# WDR7 (WD repeat domain 7), Sus scrofa

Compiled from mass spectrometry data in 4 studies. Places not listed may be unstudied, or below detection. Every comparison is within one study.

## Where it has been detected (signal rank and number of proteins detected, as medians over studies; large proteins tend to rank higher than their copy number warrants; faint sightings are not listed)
• caudate nucleus  #520 of 5100 (1 study)
• cerebral cortex  #600 of 4600 (1 study)
• pituitary gland  #3200 of 6400 (1 study)
• pancreatic ductal organoids  #3900 of 8300 (1 study)
• anterior pituitary cells  #3800 of 6400 (1 study)